Title: Sus scrofa PPM1B – Uncharacterized protein

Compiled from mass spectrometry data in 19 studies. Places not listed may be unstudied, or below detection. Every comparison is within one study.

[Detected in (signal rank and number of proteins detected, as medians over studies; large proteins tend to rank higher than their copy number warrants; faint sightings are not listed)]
- longissimus dorsi muscle	#820 of 5100 (1 study)
- fermented sausage (Sus scrofa with Lactococcus lactis)	#720 of 1900 (1 study)
- heart left ventricle	#1100 of 3500 (1 study)
- artery	#840 of 2100 (1 study)
- left ventricle	#1500 of 5000 (1 study)
- sperm	#880 of 1700 (1 study)
- skeletal muscle	#1300 of 3000 (1 study)
- liver	#1800 of 5600 (1 study)
- cerebral cortex	#1800 of 4600 (1 study)
- left atrium	#1900 of 5200 (1 study)
- right atrium	#1900 of 5200 (1 study)
- pancreas	#2200 of 6500 (2 studies, 2100 to 2300)
- right ventricle	#2000 of 5000 (1 study)
- peripheral blood mononuclear cells	#1500 of 2800 (1 study)
- lung	#2300 of 6100 (1 study)
- caudate nucleus	#2200 of 5100 (1 study)
- heart	#1500 of 2400 (1 study)
- pancreatic ductal organoids	#2800 of 8300 (1 study)
- airway leukocytes	#1600 of 2400 (1 study)
- endometrium	#2300 of 5100 (1 study)
- jejunum	#1900 of 3500 (1 study)
- granulosa cells	#2600 of 4300 (1 study)

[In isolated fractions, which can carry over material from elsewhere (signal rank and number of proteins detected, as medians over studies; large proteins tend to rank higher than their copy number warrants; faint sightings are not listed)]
- artery, decellularized extracellular matrix	#290 of 2400 (1 study)